## Acp53C14a ACP53C14A in Drosophila melanogaster

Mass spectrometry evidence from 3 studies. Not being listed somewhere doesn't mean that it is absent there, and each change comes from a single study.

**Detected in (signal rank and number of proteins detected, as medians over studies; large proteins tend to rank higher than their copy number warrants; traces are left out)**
male accessory gland	no. 9 of 1500 (1 study)
female reproductive tract	no. 30 of 1700 (1 study)
testis	no. 2200 of 5700 (1 study)

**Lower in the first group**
dissected guts of adult male Drosophila melanogaster | P. entomophila infection (16 h) vs uninfected | 5.8-fold (n=5)